**APH1A (Gamma-secretase subunit APH-1A), Homo sapiens**

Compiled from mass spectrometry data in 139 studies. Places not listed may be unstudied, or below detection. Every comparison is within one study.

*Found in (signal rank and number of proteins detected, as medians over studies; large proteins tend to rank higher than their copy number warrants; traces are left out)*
- iPSC-derived dopaminergic neurons	no. 1000 of 8800 (1 study)
- NCI-H2030 cells	no. 880 of 6200 (1 study)
- differentiated neural progenitor cells	no. 1500 of 5900 (1 study)
- microglia	no. 2200 of 7200 (1 study)
- Flp-In T-REx 293 cells	no. 2700 of 8300 (1 study)
- PEO1 cells	no. 2400 of 6300 (1 study)
- THP-1 macrophages	no. 2500 of 5600 (2 studies, 2300 to 2600)
- BT-549 cells	no. 3000 of 7000 (1 study)
- VCaP cells	no. 3200 of 7100 (1 study)
- IMR-90 cells	no. 3300 of 7500 (1 study)
- MIA PaCa-2 cells	no. 3400 of 7700 (2 studies, 3100 to 3600)
- nasal epithelium ALI culture	no. 2600 of 4300 (1 study)
- AGS cells	no. 2900 of 5200 (2 studies, 2800 to 3000)
- nasal epithelium ALI culture (Homo sapiens with Severe acute respiratory syndrome coronavirus 2)	no. 2700 of 4300 (1 study)
- CD4+ T cells	no. 3600 of 7700 (1 study)
- neural stem cells	no. 3800 of 8400 (2 studies, 2400 to 5100)
- T47D cells	no. 3300 of 6400 (2 studies, 3200 to 3500)
- T-REx-293 cells	no. 4000 of 8900 (1 study)
- MCF10A cells	no. 3600 of 7200 (3 studies, 1500 to 4700)
- DU145 cells	no. 3400 of 6200 (2 studies, 2700 to 4200)
- MDA-MB-231 cells	no. 3900 of 7300 (5 studies, 2500 to 5900)
- HEK293 cells	no. 4300 of 8200 (8 studies, middle half 3200 to 5500)
- AC16 cells	no. 3800 of 6500 (2 studies, 3700 to 3900)
- SH-SY5Y cells	no. 4000 of 7100 (4 studies, 3600 to 5100)
- Huh7 cells	no. 3800 of 6200 (3 studies, 2900 to 5700)
- liver sinusoidal endothelial cells	no. 3900 of 6800 (1 study)
- 22Rv1 cells	no. 3800 of 6300 (2 studies, 3600 to 4000)
- A375 cells	no. 4300 of 8000 (2 studies, 3500 to 5100)
- T cells	no. 3500 of 5100 (1 study)
- LS174T cells	no. 3800 of 6000 (1 study)
- A549-ACE2 cells	no. 3900 of 6300 (1 study)
- prostate cancer cells	no. 4900 of 9600 (1 study)
- RKO cells	no. 4300 of 7300 (1 study)
- proximal tubular epithelial cells	no. 4000 of 6400 (1 study)
- THP-1 cells	no. 4000 of 6200 (1 study)
- hepatic stellate cells	no. 4100 of 6400 (1 study)
- MCF7 cells	no. 4400 of 7400 (4 studies, 3200 to 5600)
- HepG2 cells	no. 4500 of 7700 (6 studies, 2500 to 5200)
- PSN1 cells	no. 4800 of 8900 (1 study)
- HEK293T cells	no. 4700 of 8200 (6 studies, 3300 to 5600)
- iPSC-derived macrophages	no. 4100 of 6400 (2 studies, 2100 to 6100)
- cardiac endothelial cells	no. 4800 of 8400 (1 study)
- A549-ACE2 cells (Homo sapiens with Severe acute respiratory syndrome coronavirus 2)	no. 4100 of 6300 (1 study)
- liver spheroids	no. 4000 of 5900 (1 study)
- iPSC-derived astrocytes	no. 4400 of 6900 (2 studies, 3900 to 4900)
- leukemic stem/progenitor cells	no. 4700 of 7800 (1 study)
- HCT116 cells	no. 4600 of 7400 (1 study)
- induced pluripotent stem cells	no. 4700 of 7900 (2 studies, 4300 to 5200)
- SW1463 cells	no. 5000 of 8600 (1 study)
- blood outgrowth endothelial cells	no. 4900 of 8300 (1 study)
- iPSC-derived midbrain progenitor cells	no. 4500 of 6700 (1 study)
- thoracic aorta	no. 4600 of 6800 (1 study)
- induced neurons	no. 5200 of 8700 (2 studies, 3900 to 6400)
- skin organoid epidermis	no. 4700 of 7100 (1 study)
- K562 cells	no. 4800 of 7300 (5 studies, 3500 to 5600)
- retinal pigment epithelium	no. 4700 of 7100 (1 study)
- A549 cells	no. 4800 of 7300 (5 studies, 3100 to 5700)
- liver endothelial cells	no. 5200 of 8400 (1 study)
- fibroblasts	no. 4900 of 7600 (1 study)
- kidney endothelial cells	no. 5200 of 8500 (1 study)
- SW480 cells	no. 5100 of 7900 (1 study)
- HUVEC	no. 5300 of 8500 (3 studies, 3500 to 6100)
- mobilized peripheral blood CD34+ cells	no. 5200 of 8300 (1 study)
- lung endothelial cells	no. 5300 of 8500 (1 study)
- brain endothelial cells	no. 5300 of 8500 (1 study)
- HT-1080 cells	no. 5400 of 8500 (2 studies, 5200 to 5500)
- placenta barrier model	no. 4900 of 7200 (1 study)
- SW620 cells	no. 5200 of 7900 (1 study)
- NCI-H1975 cells	no. 5200 of 7900 (1 study)
- Jurkat cells	no. 5600 of 8800 (2 studies, 4800 to 6400)
- endothelial colony forming cells	no. 5500 of 8300 (1 study)
- A431 cells	no. 5400 of 7900 (1 study)
- SK-MEL-147 cells	no. 5500 of 8000 (1 study)
- aortic endothelial cells	no. 5700 of 8600 (1 study)
- A549 cells (Homo sapiens with Influenza A virus)	no. 5800 of 8800 (2 studies, 5600 to 6000)
- HT-29 cells	no. 6000 of 9100 (3 studies, 2400 to 6600)
- trophectoderm-like cells	no. 5900 of 8600 (1 study)
- DLD-1 cells	no. 6200 of 9300 (2 studies)
- embryoid bodies	no. 6200 of 9000 (1 study)
- lymphoma cell lines	no. 6300 of 9100 (1 study)
- embryonic stem cells	no. 6200 of 9000 (1 study)
- MDA-MB-468 cells	no. 6900 of 11000 (1 study)
- iPSC-derived cardiomyocytes	no. 7100 of 11000 (1 study)
- Merkel cell carcinoma xenograft tumor (Homo sapiens with Mus musculus)	no. 7400 of 11000 (1 study)

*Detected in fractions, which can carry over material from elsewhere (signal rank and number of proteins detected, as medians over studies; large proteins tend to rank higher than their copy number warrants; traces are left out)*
- ARPE-19 cells, late endosomes	no. 320 of 2400 (1 study)
- SH-SY5Y cells, plasma membrane	no. 480 of 4600 (1 study)
- Kelly cells, plasma membrane	no. 450 of 3400 (1 study)
- A549 cells, late endosomes (Homo sapiens with Influenza A virus)	no. 700 of 7200 (1 study)
- HEK293T cells, lysosomes	no. 440 of 2700 (1 study)
- ARPE-19 cells, early endosomes	no. 440 of 2600 (1 study)
- IMR-5 cells, plasma membrane	no. 600 of 4500 (1 study)
- NBL-S cells, plasma membrane	no. 650 of 4800 (1 study)
- SK-N-AS cells, plasma membrane	no. 640 of 4400 (1 study)
- neuroblastoma xenograft, plasma membrane	no. 680 of 4300 (1 study)
- THP-1 macrophages, lipid droplets	no. 430 of 1600 (1 study)
- ARPE-19 cells, extracellular vesicles	no. 470 of 1700 (1 study)
- NLF cells, plasma membrane	no. 920 of 4300 (1 study)
- induced pluripotent stem cells, mitochondria-enriched membranes	no. 810 of 3300 (1 study)
- umbilical vein endothelial cells, mitochondria	no. 770 of 2900 (1 study)
- NGP cells, plasma membrane	no. 1100 of 5500 (1 study)
- SK-N-BE(2)-C cells, plasma membrane	no. 1100 of 4900 (1 study)
- A549 cells, early endosomes (Homo sapiens with Influenza A virus)	no. 1600 of 7400 (1 study)
- glioblastoma cells, mitochondria-associated membranes	no. 1700 of 7500 (1 study)
- IMR-90 cells, soluble fraction	no. 1600 of 7100 (1 study)

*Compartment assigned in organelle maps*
- endoplasmic reticulum	MRC-5 cells, fibroblasts, HEK293 cells
- plasma membrane (UniProt gives endoplasmic reticulum and Golgi)	MRC-5 cells, fibroblasts

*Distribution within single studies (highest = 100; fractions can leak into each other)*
- BT-549 cells 100, HCC1187 cells 85, HCC1954 cells 83, HCC1937 cells 83, down to SK-BR-3 cells 47
- HCC2157 cells 100, BT-549 cells 65, HCC1599 cells 60, MDA-MB-453 cells 57, down to SUM185PE cells 38
- PLC/PRF/5 cells 100, HLF cells 68, HuH-6 cells 59, HLE cells 56, down to Huh7 cells 31
- PLC/PRF/5 cells 100, HLF cells 68, Huh-6 cells 59, HLE cells 57, down to PH5CM-LTb1 cells 26
- GIN8 cells 100, astrocytes 89, GIN31 cells 70, GIN28 cells 38

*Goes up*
- human 1BR3-hTERT immortalized fibroblasts | 6 Gy irradiation (48 h) vs untreated, in PBRM1 knockout cells | 1.7× (n=2)
- brain microvessels isolated from post-mortem human cortex | development group (neonates and infants) vs children and adults | 2.9× (n=10)
- cultured human cells (FamC set) | Torin plus ATR inhibitor vs Torin alone | 1.5× (n=4)
- cultured human cells (FamB set) | Torin plus ATR inhibitor vs Torin alone | 1.5× (n=4)
- human HFF-1 foreskin fibroblasts | HCMV infection (72 h) vs mock, in wild-type cells | 1.5× (n=4)
- human induced pluripotent stem cells differentiated into keratinocytes in culture | day 17 of differentiation vs day 0 | 1.5× (n=5)
- human Ff-I01 iPSCs differentiated into hepatocyte-like cells in 2D culture | day 7 of differentiation vs day 0 iPSCs | 1.6× (n=3)
- human Ff-I01 iPSCs differentiated into hepatocyte-like cells in 2D culture | day 11 of differentiation vs day 0 iPSCs | 1.6× (n=3)
- human Ff-I01 iPSCs differentiated into hepatocyte-like cells in 2D culture | day 13 of differentiation vs day 0 iPSCs | 1.9× (n=3)
- lysosomes isolated by Lyso-IP from human K562 CRISPRi cells (total lysosomal extract) | MYLIP knockdown vs non-targeting control | 1.6× (n=3)
- formalin-fixed paraffin-embedded liver tissue from patients with hepatocellular carcinoma | lymphocyte-rich hepatocellular carcinoma vs adjacent normal tissue | 1.8× (n=13)
- human OMM2.5 uveal melanoma cells expressing Cas9 with a doxycycline-inducible CDS2 sgRNA | doxycycline-induced CDS2 knockout vs DMSO vehicle | 1.6× (n=3)
- human SH-SY5Y neuroblastoma cells | differentiation for 10 days vs undifferentiated, wild type | 1.9× (n=3)
- PMA-differentiated human THP-1 macrophages vs human THP-1 cells | PMA-differentiated M0 macrophages vs undifferentiated THP-1 monocytes | 3.7× (n=3)

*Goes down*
- extracellular vesicles isolated from human amniotic fluid | term vs second trimester gestation | 7.7× (n=6)
- human Caco-2 cells | TNFa-mix vs untreated | quantified only in untreated (n=6)
- human HEK293T cells | MLN4924 (2 µM, 24 h) vs DMSO | 2.2× (n=3)
- immature hepatocytes (day 16 of differentiation) derived from human embryonic stem cells | HNF4A DNA-binding domain deletion vs wild type, at day 16 | 2.2× (n=4)
- human HT-29 colorectal adenocarcinoma cells | 25 µM mitragynine (24 h) vs DMSO vehicle | quantified only in vehicle control (n=5)
- human K029A melanoma cells | chronic BRAF-inhibitor resistant vs parental, both DMSO-treated | 1.4× (n=3)
- human K562 leukemia cells | CDS2 knockout vs control sgRNA | 1.8× (n=4)
- lysosomes isolated by Lyso-IP from human K562 CRISPRi cells (total lysosomal extract) | ATP6V1E1 knockdown vs non-targeting control | 1.9× (n=3)
- membrane proteins from human lung adenocarcinoma cell lines | CL1-5 cell line vs CL1-0 cell line | 1.7× (n=3)
- human induced pluripotent stem cell-derived retinal pigment epithelium monolayers | 12 h after enzymatic dissociation vs undissociated monolayer | 1.5× (n=3)
- human induced pluripotent stem cell-derived retinal pigment epithelium monolayers | 48 h after enzymatic dissociation vs undissociated monolayer | 1.7× (n=3)
- human RWPE-1 benign prostate epithelial cells | KSFM vs MEM culture medium in RWPE-1 cells | 1.9× (n=3)
- human SH-SY5Y neuroblastoma cells | differentiated vs undifferentiated, wild type | 1.7× (n=3)

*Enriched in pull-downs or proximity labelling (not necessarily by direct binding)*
- anti-FLAG pull-downs from human AC16 cardiomyocytes | FLAG-PLIN5 pull-down vs FLAG-β-Gal pull-down | quantified only in PLIN5 wt IP (n=3)
- anti-FLAG pull-downs from human HaCaT keratinocytes expressing FLAG-tagged dengue virus envelope protein | wild-type envelope pull-down vs control pull-down | 6.9× (n=3)
- anti-FLAG pull-downs from human HaCaT keratinocytes expressing FLAG-tagged dengue virus envelope protein | E273T envelope pull-down vs control pull-down | 9.9× (n=3)
- anti-FLAG pull-downs from human HEK293T cells co-expressing PLD3 and FICD | PLD3-FLAG pull-down vs untagged PLD3 control | quantified only in PLD3-FLAG bait (n=3)
- anti-FLAG pull-downs from human Huh7 cells expressing FLAG-tagged dengue virus envelope protein | wild-type envelope pull-down vs control pull-down | quantified only in Huh7 WT E (n=3)
- anti-FLAG pull-downs from human Huh7 cells expressing FLAG-tagged dengue virus envelope protein | E273T envelope pull-down vs control pull-down | quantified only in Huh7 E273T (n=3)
- streptavidin pull-downs of miniTurbo proximity labelling in human KBM7 cells | APH1A-miniTurbo pull-down vs GFP-miniTurbo, both DMSO | 90× (n=3)

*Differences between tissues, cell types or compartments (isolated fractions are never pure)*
- Homo sapiens A549 cells | late vs early endosomes, infected without amphotericin B | 3.1× higher (n=3)
- Homo sapiens CD4+ T cells | membrane/organelle fraction vs cytosol, resting cells | 1.9× higher (n=3)
- extracellular vesicles from conditioned medium of human Jurkat cells | 30,000 g pellet vs 10,000 g pellet | 2× higher (n=3)
- extracellular vesicles from conditioned medium of human Jurkat cells | 100,000 g pellet vs 10,000 g pellet | 2.5× higher (n=3)
- extracellular vesicles from human MDA-MB-231 breast cancer cells | MoVes vs small EVs | 1.7× higher (n=3)
- human neural stem cells | nucleus vs cytosol | 1.8× higher (n=4)

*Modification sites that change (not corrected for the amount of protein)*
- Y256 phosphorylation (Q96BI3): human SW620 colorectal carcinoma cells | regorafenib, selumetinib, vemurafenib and GDC-0994 combination vs vehicle | 2.2× lower (n=2)